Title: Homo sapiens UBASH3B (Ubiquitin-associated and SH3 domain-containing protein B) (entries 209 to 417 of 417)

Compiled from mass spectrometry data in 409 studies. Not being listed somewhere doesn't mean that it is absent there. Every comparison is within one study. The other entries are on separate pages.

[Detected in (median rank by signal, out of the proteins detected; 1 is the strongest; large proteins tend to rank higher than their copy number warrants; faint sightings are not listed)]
  HepG2 cells — rank 4300 of 8200 (3 studies, 3300 to 5400)
  cancer cell lines — rank 3800 of 6600 (1 study)
  lung — rank 4700 of 9800 (2 studies, 4300 to 5100)
  HCT116 cells — rank 4200 of 7800 (9 studies, middle half 2700 to 4700)
  H1299 cells — rank 3600 of 5700 (2 studies, 2800 to 4400)
  OECM-1 cells — rank 3900 of 6700 (1 study)
  THP-1 cells — rank 3800 of 6200 (3 studies, 2500 to 4800)
  THP-1 macrophages (Homo sapiens with Vaccinia virus) — rank 4100 of 7200 (1 study)
  peripheral blood leukemia cells — rank 3600 of 5600 (3 studies, 3500 to 3800)
  lung adenocarcinoma cells — rank 4100 of 7100 (2 studies, 3200 to 5000)
  A549 cells (Homo sapiens with Human adenovirus C serotype 5) — rank 3600 of 5600 (1 study)
  mobilized peripheral blood CD34+ cells — rank 4500 of 8300 (1 study)
  NCI-H292 cells — rank 3800 of 6000 (1 study)
  ARPE-19 cells — rank 4500 of 8300 (1 study)
  peripheral blood AML blasts — rank 3700 of 5500 (1 study)
  SK-MEL-28 cells — rank 5200 of 11000 (1 study)
  astrocytes — rank 3800 of 5600 (1 study)
  HFF-1 cells — rank 4300 of 7200 (2 studies, 3800 to 4800)
  SW620 cells — rank 4200 of 6800 (2 studies, 3900 to 4500)
  HCCLM3 cells — rank 3900 of 5800 (1 study)
  aortic endothelial cells — rank 4700 of 8600 (1 study)
  astrocytes (Homo sapiens with Severe acute respiratory syndrome coronavirus 2) — rank 3800 of 5600 (1 study)
  OPM-2 cells — rank 4600 of 8100 (1 study)
  hippocampus — rank 3700 of 5300 (1 study)
  liver endothelial cells — rank 4700 of 8400 (1 study)
  OV81.2 cells — rank 4400 of 7200 (1 study)
  OCI-AML5 cells — rank 4000 of 5900 (1 study)
  pericytes — rank 4200 of 6500 (1 study)
  HaCaT cells (Homo sapiens with Human alphaherpesvirus 1) — rank 4000 of 5800 (1 study)
  SW480 cells — rank 4400 of 6900 (5 studies, 1800 to 4400)
  liver — rank 4300 of 6500 (2 studies, 4100 to 4400)
  U2OS cells — rank 4600 of 7600 (7 studies, 2900 to 5400)
  RCC4 cells — rank 4200 of 6300 (1 study)
  colorectal tumor — rank 4800 of 8000 (2 studies, 4000 to 5500)
  pancreatic cancer cells — rank 4200 of 6300 (1 study)
  embryoid bodies — rank 4500 of 7200 (1 study)
  SKOV3-IP1 cells — rank 4200 of 6300 (1 study)
  HT-29 cells — rank 4600 of 7500 (3 studies, 3100 to 6500)
  kidney endothelial cells — rank 4900 of 8500 (1 study)
  liver metastasis — rank 4500 of 7000 (1 study)
  HUVEC — rank 5000 of 8500 (3 studies, 3000 to 5600)
  lung endothelial cells — rank 5000 of 8500 (1 study)
  hepatic stellate cells — rank 4400 of 6400 (1 study)
  K562 cells — rank 5000 of 8100 (3 studies, 4600 to 5700)
  leukemic stem/progenitor cells — rank 4900 of 7800 (1 study)
  cerebral organoids — rank 4900 of 7700 (2 studies, 4800 to 5000)
  Ewing sarcoma cells — rank 4800 of 7300 (1 study)
  synovial membrane — rank 4700 of 7000 (1 study)
  LS180 cells — rank 6000 of 11000 (1 study)
  MV4-11 cells — rank 5200 of 8400 (2 studies, 4000 to 6500)
  U-87 MG cells — rank 5100 of 7900 (2 studies)
  OCI-Ly1 cells — rank 5100 of 7900 (1 study)
  lentoid bodies — rank 5400 of 8700 (1 study)
  HaCaT cells — rank 4900 of 7100 (2 studies, 4000 to 5800)
  melanoma — rank 5100 of 7300 (1 study)
  induced pluripotent stem cells — rank 5200 of 7600 (2 studies, 4800 to 5600)
  medulloblastoma tumor — rank 5400 of 8300 (1 study)
  cardiac endothelial cells — rank 5400 of 8400 (1 study)
  NCI-H929 cells — rank 5500 of 8500 (1 study)
  blood outgrowth endothelial cells — rank 5500 of 8300 (1 study)
  endothelial colony forming cells — rank 5500 of 8300 (1 study)
  lymphoma cell lines — rank 5800 of 9100 (1 study)
  MM.1S cells — rank 5700 of 8300 (1 study)
  Merkel cell carcinoma xenograft tumor (Homo sapiens with Mus musculus) — rank 6800 of 11000 (1 study)

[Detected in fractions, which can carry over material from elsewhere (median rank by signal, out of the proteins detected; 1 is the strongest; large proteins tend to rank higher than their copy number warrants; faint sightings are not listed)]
  blood plasma, depleted of abundant proteins — rank 400 of 2800 (2 studies, 92 to 700)
  IMR-90 cells, insoluble fraction — rank 790 of 7300 (1 study)
  TOM-1 cells, cell surface — rank 520 of 2300 (1 study)
  SEM cells, cell surface — rank 560 of 2400 (1 study)
  fibroblasts, cytosol — rank 960 of 6100 (1 study)
  blood plasma, extracellular vesicles — rank 640 of 2700 (2 studies, 490 to 800)
  platelets, secretome — rank 540 of 1900 (1 study)
  fibroblasts, cytosol (Homo sapiens with Murine respirovirus) — rank 1100 of 5900 (1 study)
  RS4;11 cells, cell surface — rank 740 of 2600 (1 study)
  RPE1 cells, chromatin — rank 1100 of 4600 (1 study)
  BLaER1 cells, chromatin — rank 1200 of 4800 (1 study)
  foreskin fibroblasts, cytoplasm — rank 1500 of 5900 (1 study)

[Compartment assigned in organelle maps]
  nucleus — U2OS cells, SGBS adipocytes, CFBE41o- cells
  cytosol — iNeurons

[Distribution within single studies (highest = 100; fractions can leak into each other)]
  kidney cancer cell lines 100, pleura cancer cell lines 99, thyroid cancer cells 95, haematopoietic and lymphoid cancer cell lines 69, down to prostate cancer cell lines 18
  HCC1937 cells 100, BT-549 cells 81, HCC1954 cells 73, HCC1569 cells 71, down to LCC2 cells 25
  BT-20 cells 100, HCC1143 cells 47, SUM149PT cells 43, HCC38 cells 36, down to MCF7 cells 16
  foreskin fibroblasts 100, embryoid bodies 23, induced pluripotent stem cells 19
  HT-29 cells 100, RKO cells 98, induced pluripotent stem cells 46
  foreskin fibroblasts 100, embryoid bodies 25, embryonic stem cells 23
  foreskin fibroblasts 100, embryoid bodies 73, embryonic stem cells 32
  SEM cells cell surface 100, TOM-1 cells cell surface 78, RS4;11 cells cell surface 64, REH cells cell surface 62, down to EBV B lymphoblastoid cells cell surface 5
  KG-1a cells 100, ME-1 cells 54, HEL92.1.7 cells 31, Kasumi-1 cells 27, down to MV4-11 cells 1
  COG-LL-394h cells 100, KOPN-8 cells 98, TMD5 cells 83, 697 cells 79, down to Jurkat cells 23
  COR-L24 cells 100, SU.86.86 cells 1, KYSE-270 cells 1, TT cells 1
  RPE1 cells 100, U2OS cells 29, HCT116 cells 25, HEK293T cells 7
  HLE cells 100, HLF cells 79, PH5CH hepatocytes 18, Hep3B cells 14, down to Huh7 cells 1
  NCI-H2030 cells 100, BLM cells 94, SK-MEL-2 cells 78, LPS141 cells 77, down to A431 cells 39
  PANC-1 cells 100, Panc 10.05 cells 3, SW1990 cells 1
  HLE cells 100, HLF cells 79, PH5CM-LTb1 cells 27, PH5CH-LTm cells 25, down to Huh7 cells 1
  JHOC-5 cells 100, SK-OV-3 cells 59, ES-2 cells 38

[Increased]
  development group (neonates and infants) vs children and adults [brain microvessels isolated from post-mortem human cortex]: 2.6x (n=10)
  cortical organoids (IDMA medium) vs undifferentiated iPSCs [10-week cortical organoids differentiated from human induced pluripotent stem cells vs human induced pluripotent stem cells (UCLiOO017-A-1 line)]: 4.5x (n=3)
  cortical organoids (BrainPhys medium) vs undifferentiated iPSCs [10-week cortical organoids differentiated from human induced pluripotent stem cells vs human induced pluripotent stem cells (UCLiOO017-A-1 line)]: 8.7x (n=3)
  Torin plus CK2 inhibitor vs Torin alone [cultured human cells (FamB set)]: 1.3x (n=4)
  embryoid body differentiation vs undifferentiated stem cells [embryoid bodies differentiated from human HS980 embryonic stem cells vs human HS980 embryonic stem cells]: 2x (n=3)
  YRDC knockdown vs control knockdown, both in high threonine medium [human GSC456 glioblastoma stem cells]: 1.8x (n=4)
  miR-940 overexpression vs control pre-miR transfection [human HT-1080 fibrosarcoma cells]: 2x (n=4)
  Ngn2-induced neurons (18 days) vs hiPSCs [human hiPSC-derived Ngn2-induced neurons vs human hiPSCs]: 12x (n=2)
  day 8 vs day 0 of neuronal differentiation [H9 human embryonic stem cells differentiating into induced neurons by NGN2 induction]: 1.4x (n=2)
  day 10 vs day 0 of neuronal differentiation [H9 human embryonic stem cells differentiating into induced neurons by NGN2 induction]: 1.8x (n=2)
  day 12 vs day 0 of neuronal differentiation [H9 human embryonic stem cells differentiating into induced neurons by NGN2 induction]: 2x (n=2)
  ATG12 knockout vs wild type [day-12 induced neurons derived from human H9 embryonic stem cells]: 1.6x (n=3)
  day 7 of neuronal induction vs undifferentiated iPSCs [human iPSC-derived cells carrying doxycycline-inducible NGN2, cultured feeder-free]: 2.2x (n=3)
  day 14 of neuronal induction vs undifferentiated iPSCs [human iPSC-derived cells carrying doxycycline-inducible NGN2, cultured feeder-free]: 5.7x (n=3)
  day 17 of differentiation vs day 0 [human induced pluripotent stem cells differentiated into keratinocytes in culture]: 4x (n=5)
  day 10 of neuronal differentiation vs undifferentiated iPSCs [human KOLF2.1J iPSCs differentiated into neurons in culture]: 3.5x (n=5)
  day 14 of neuronal differentiation vs undifferentiated iPSCs [human KOLF2.1J iPSCs differentiated into neurons in culture]: 7.3x (n=5)
  day 21 of neuronal differentiation vs undifferentiated iPSCs [human KOLF2.1J iPSCs differentiated into neurons in culture]: 8.8x (n=5)
  day 28 of neuronal differentiation vs undifferentiated iPSCs [human KOLF2.1J iPSCs differentiated into neurons in culture]: 7.8x (n=5)
  activation for 18 h vs unstimulated [human Jurkat T cells]: 1.9x (n=3)
  chronic BRAF-inhibitor resistant vs parental, both DMSO-treated [human K029A melanoma cells]: 5.6x (n=3)
  TGF-β1 (10 days) vs untreated [human MCF10A cells]: 1.8x (n=2)
  WEHI-092 (10 µM, 24 h) vs DMSO [human MiaPaCa-2 pancreatic cancer cells]: 2x (n=5)
  DOT1L inhibitor plus EZH2 inhibitor vs DMSO [human OCI-Ly8 diffuse large B cell lymphoma cells]: 1.9x (n=4)
  radioresistant OE33R vs parental radiosensitive OE33P [human OE33 oesophageal adenocarcinoma cells]: 2x (n=4)
  PC3 prostate cancer cells vs benign RWPE-1 cells, both in MEM [human PC3 prostate cancer cells vs human RWPE-1 benign prostate epithelial cells]: quantified only in PC3 (n=3)
  day 18 vs day 0 of neuronal induction, 3D culture [human ReNcell neural stem cells differentiated into neurons]: 1.5x (n=2)
  enlarged cells vs contact-inhibited cells, both in palbociclib for 6 days [human RPE1 cells arrested in G1 with palbociclib]: 1.7x (n=3)
  reconditioning with whole blood vs decellularized [tissue-engineered human veins]: 1.9x (n=15)

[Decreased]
  NS1 G184R vs NS1 G184 virus (F103/M106 background) [human A549 cells]: 1.8x (n=6)
  dexamethasone (1 µM, 48 h) vs untreated [human A549 lung adenocarcinoma cells]: 1.8x (n=4)
  EBV infection (2 days) vs uninfected [primary B cells isolated from human peripheral blood and cultured]: 1.6x (n=3)
  EBV infection (4 days) vs uninfected [primary B cells isolated from human peripheral blood and cultured]: 1.6x (n=3)
  24 h after induction vs uninduced, both DMSO vehicle [chromatin fraction of human BLaER1 cells]: 2.4x (n=3)
  c9+FTLD-TDP vs healthy control [brain tissue from human donors]: 3.4x (n=10)
  48 h after BCR stimulation vs before stimulation [primary chronic lymphocytic leukemia B cells from peripheral blood of patients, cultured ex vivo]: 2x (n=6)
  96 h after BCR stimulation vs before stimulation [primary chronic lymphocytic leukemia B cells from peripheral blood of patients, cultured ex vivo]: 2.6x (n=6)
  differentiated cells vs stem cells [differentiated epithelial cells of human colon organoids grown in vitro vs stem cells of human colon organoids grown in vitro]: 1.7x (n=3)
  covalent PIN1 inhibitor CL41 vs DMSO [cultured human cells]: 1.4x (n=2)
  gefitinib-resistant HCC827/GR vs parental HCC827 [human HCC827 lung adenocarcinoma cells]: 1.6x (n=3)
  ATP5PD knockout vs wild type [human HEK293T cells]: 1.7x (n=3)
  narciclasine (24 h) vs DMSO [human HMC3 microglial cells]: 1.8x (n=3)
  10 µM DUBTAC A1 (48 h) vs DMSO [human Huh7 cells]: 1.9x (n=3)
  iPSC 201B7 vs parental dermal fibroblasts [human induced pluripotent stem cells 201B7 vs human dermal fibroblasts HDF1388 in culture]: 4.4x (n=3)
  passage 0 vs day 17 of differentiation [human induced pluripotent stem cells differentiated into keratinocytes in culture]: 2x (n=5)
  IFNγ plus LPS (48 h) vs untreated [macrophages differentiated from human induced pluripotent stem cells]: 2.2x (n=3)
  apical-out suspension culture vs Matrigel culture, both in differentiation medium for 6 days [human jejunal enteroids derived from adult stem cells]: quantified only in Matrigel enteroids (n=4)
  C646 (20 µM) vs DMSO [human Jurkat T cells]: quantified only in DMSO (n=3)
  differentiation day 2 (48 h) vs proliferating myoblasts (day -1) [immortalized human KM155C25 skeletal muscle satellite cells]: 1.3x (n=3)
  day 15 of differentiation vs day 0, wild type [human LUHMES cells differentiated towards neurons in culture]: 9.4x (n=3)
  palbociclib (7 days) vs DMSO, in serum-containing medium [human MDA-MB-231 breast cancer cells]: 1.4x (n=2)
  palbociclib (7 days) vs DMSO, serum-free medium for the last 24 h [human MDA-MB-231 breast cancer cells]: 1.4x (n=3)
  radioresistant vs parental (radiosensitive) [human MDA-MB-231 triple-negative breast cancer cells]: 2.1x (n=3)
  100 nM crenolanib vs DMSO control [extracellular vesicles secreted by human MOLM-14 acute myeloid leukemia cells]: 2.9x (n=3)
  10 nM crenolanib plus 50 nM HPI-1 vs DMSO control [extracellular vesicles secreted by human MOLM-14 acute myeloid leukemia cells]: 2.4x (n=3)
  M1 polarization (LPS + IFN-gamma) vs M2 polarization (IL-4 + IL-13) [in vitro polarized macrophages derived from blood monocytes of healthy donors]: 12x (n=3)
  RMC-7977 (24 h) vs DMSO [human PANC-1 pancreatic cancer cells]: 1.6x (n=3)
  RMC-7977 (168 h) vs DMSO [human PANC-1 pancreatic cancer cells]: 3.3x (n=3)
  day 3 vs day 0 of neuronal induction, 2D culture [human ReNcell neural stem cells differentiated into neurons]: 1.4x (n=2)
  day 8 vs day 0 of neuronal induction, 2D culture [human ReNcell neural stem cells differentiated into neurons]: 1.3x (n=2)
  differentiation for 10 days vs undifferentiated, wild type [human SH-SY5Y neuroblastoma cells]: 2.5x (n=3)
  2% DMSO vs N2B27 medium without DMSO [human naive pluripotent stem cells differentiated in 2D culture toward trophectoderm]: 2x

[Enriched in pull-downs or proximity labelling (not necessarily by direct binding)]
  N-terminally tagged ATG13 pull-down vs HA-miniTURBO-GFP [anti-HA affinity purifications from human cells stably expressing HA-tagged constructs]: 13x (n=3)
  C-terminally tagged ATG13 pull-down vs HA-miniTURBO-GFP [anti-HA affinity purifications from human cells stably expressing HA-tagged constructs]: 6.9x (n=3)
  Ub-ADPr probe pull-down vs Ub75 control probe, without H2O2 [streptavidin pull-downs of biotinylated ubiquitin probes from human cell lysate]: quantified only in Ub-ADPr no H2O2 (n=3)
  LNA phosphorothioate SSO pull-down vs beads alone [streptavidin bead pull-downs from lysates of differentiated human KM571 muscle cells]: quantified only in LNA SSO (n=3)
  tcDNA phosphorothioate SSO pull-down vs beads alone [streptavidin bead pull-downs from lysates of differentiated human KM571 muscle cells]: quantified only in tcDNA SSO (n=3)
  tcDNA TSB-C1 pull-down vs beads alone [streptavidin bead pull-downs from lysates of differentiated human KM571 muscle cells]: quantified only in tcDNA TSB-C1 (n=3)
  anti-IGF2BP3 pull-down vs control IgG, DMSO vehicle [anti-IGF2BP3 or control IgG immunoprecipitates from human HCT116 cells]: 240x (n=3)
  anti-IGF2BP3 pull-down vs control IgG, tunicamycin [anti-IGF2BP3 or control IgG immunoprecipitates from human HCT116 cells]: 220x (n=3)
  anti-IGF2BP3 pull-down with RNase wash vs control IgG, DMSO vehicle [anti-IGF2BP3 or control IgG immunoprecipitates from human HCT116 cells]: 340x (n=3)
  C-terminally tagged UBASH3B pull-down vs GFP control pull-down [Strep-HA-tag pull-downs from doxycycline-induced human HEK293 Flp-In T-REx cells]: 52000x (n=3)
  N-terminally tagged UBASH3B pull-down vs GFP control pull-down [Strep-HA-tag pull-downs from doxycycline-induced human HEK293 Flp-In T-REx cells]: 18000x (n=3)
  lysosomal APEX2 (LAMP1) vs cytosolic APEX2 (NES) [streptavidin pull-downs of APEX2-biotinylated proteins from human HEK293T cells]: 5.8x (n=3)
  EV RNA-tagged pull-down vs control, 1 h co-incubation [RNA-binding protein pull-downs from human Jurkat T cells co-incubated with EVs from RBE cells]: 3.3x (n=3)
  Flag-UBL3 pull-down vs Flag empty vector [anti-FLAG pull-downs from human MDA-MB-231 cells]: 5.4x (n=3)
  Flag-UBL3 pull-down vs Flag-UBL3 C113/114A mutant pull-down [anti-FLAG pull-downs from human MDA-MB-231 cells]: 7.9x (n=3)
  biotinylated TNF pulldown vs unlabeled TNF control [TNF receptor complexes pulled down with TNF from human melanoma cells]: 11x (n=3)
  endocytosed biotinylated capture vs control capture, hypoxia [streptavidin pull-downs from patient-derived glioblastoma culture U3017MG]: 4.6x (n=3)
  RNA:ISD hybrid vs single-stranded ISD DNA [nucleic acid affinity pull-downs from lysates of human THP-1 cells]: quantified only in RNA:DNA hybrid (n=3)

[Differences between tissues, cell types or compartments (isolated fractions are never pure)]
  late vs early endosomes, infected without amphotericin B [Homo sapiens A549 cells]: 1.7x higher (n=3)
  density fraction 7 (mitochondria-enriched EVs) vs fraction 4 (endo-lysosomal-enriched EVs) [extracellular vesicles isolated by density gradient from postmortem brain tissue of individuals with Alzheimer's disease]: 1.8x higher (n=8)
  P2 subpopulation vs unfractionated bulk sEVs [Homo sapiens cardiac progenitor cells extracellular vesicles]: 2.3x higher (n=4)
  P1 vs P2 subpopulation [small extracellular vesicles from human cardiac progenitor cell cultures, SEC-separated]: 2x lower (n=4)
  nucleus vs cytosol, resting cells [Homo sapiens CD4+ T cells]: 3.5x lower (n=3)
  membrane/organelle fraction vs cytosol, resting cells [Homo sapiens CD4+ T cells]: 3.1x lower (n=3)
  fibroblasts vs iPSCs [Homo sapiens]: 5x higher (n=3)
  foreskin fibroblasts vs H9 embryonic stem cells [Homo sapiens]: 4.3x higher (n=3)
  foreskin fibroblasts vs HS980 embryonic stem cells [Homo sapiens]: 2.8x higher (n=3)
  nuclear vs cytoplasmic fraction, mock-infected [Homo sapiens foreskin fibroblasts]: 2.6x lower (n=3)
  immortalized HCMEC/D3 cells vs primary HBMVEC [Homo sapiens]: 3.8x higher (n=3)
  HepG2 cells vs PH5CH hepatocytes [Homo sapiens]: 3.7x lower (n=3)
  HLE cells vs PH5CH hepatocytes [Homo sapiens]: 5.1x higher (n=3)
  HT-29 cells vs iPSCs [Homo sapiens]: 2.2x higher (n=3)
  CD44-negative GLAST-negative oligodendrocyte-like cells vs CD44-positive GLAST-positive astrocyte-like cells [sorted cells of the IDH1-mutant astrocytoma-derived line LGG275 after growth factor withdrawal]: 2.2x lower (n=3)
  RKO cells vs iPSCs [Homo sapiens]: 2.1x higher (n=3)
  RS4;11 B-ALL cells vs EBV B lymphoblastoid cells [Homo sapiens cell surface]: 12x higher (n=3)
  extracellular vesicles vs whole cell lysate [Homo sapiens trophectoderm stem cells]: 1.7x higher (n=6)

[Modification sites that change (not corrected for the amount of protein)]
  S377 phosphorylation (Q8TF42): HBSS starvation (1 h) vs fed DMEM [human A549 cells]: 4.1x higher (n=6)
  S377 phosphorylation (Q8TF42): SARS-CoV-2 infection (24 h) vs mock [human A549-ACE2 cells]: 3.2x higher (n=3)
  S377 phosphorylation (Q8TF42): 30 min anti-IgM stimulation vs unstimulated, both with DMSO solvent [human BL-2 Burkitt lymphoma cells]: 2.1x higher (n=2)
  S377 phosphorylation (Q8TF42): CRP-XL (10 µg/ml, 5 min) vs resting [washed blood platelets from healthy adult volunteers]: 2.8x higher (n=5)
  S377 phosphorylation (Q8TF42): cisplatin for 24 h vs untreated, V5-CT45 cells [human OVCAR5 ovarian cancer cells]: 2.2x lower (n=4)
  S377 phosphorylation (Q8TF42): USP7 inhibitor (2 h) vs untreated [human retinal pigment epithelial cells]: 1.7x higher (n=3)
  S377 phosphorylation (Q8TF42): USP7 inhibitor (4 h) vs untreated [human retinal pigment epithelial cells]: 1.6x higher (n=2)
  S377 phosphorylation (Q8TF42): okadaic acid vs untreated [human retinal pigment epithelial cells]: 2.3x higher (n=3)
  S377 phosphorylation (Q8TF42): DYRK1A(WT)-SFB overexpression vs parental [human RPE-1 retinal pigment epithelial cells]: 1.3x lower (n=4)
  S377 phosphorylation (Q8TF42): SCF (8 min) vs untreated [human skin-derived mast cells cultured from skin]: quantified only in SCF 8 min (n=3)
  S377 phosphorylation (Q8TF42): SCF (30 min) vs untreated [human skin-derived mast cells cultured from skin]: quantified only in SCF 30 min (n=3)
  S377 phosphorylation (Q8TF42): SCF (8 min) vs untreated [human skin-derived mast cells cultured from foreskin tissue]: quantified only in SCF 8 min (n=3)
  S377 phosphorylation (Q8TF42): SCF (30 min) vs untreated [human skin-derived mast cells cultured from foreskin tissue]: quantified only in SCF 30 min (n=3)
  S377 phosphorylation (Q8TF42): TNF (15 min) vs untreated [human U937 cells (control clones)]: 4.4x higher (n=7)
  T23 phosphorylation (Q8TF42): vvDD-IL2 vaccinia virus infection vs mock [human PANC-1 pancreatic carcinoma cells]: 1.9x lower (n=4)
  Y19 phosphorylation (Q8TF42): SCF (8 min) vs untreated [human skin-derived mast cells cultured from skin]: quantified only in SCF 8 min (n=3)